RBBP9, Serine hydrolase RBBP9 in Bos taurus

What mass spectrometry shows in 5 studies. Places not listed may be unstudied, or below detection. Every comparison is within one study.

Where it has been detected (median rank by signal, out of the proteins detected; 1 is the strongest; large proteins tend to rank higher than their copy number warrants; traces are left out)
• submandibular gland: rank 530 of 3100 (1 study)
• arcuate nucleus: rank 2400 of 4300 (1 study)
• kidney: rank 2700 of 5200 (1 study)
• anterior pituitary: rank 2500 of 3800 (1 study)
• testis: rank 3000 of 4400 (1 study)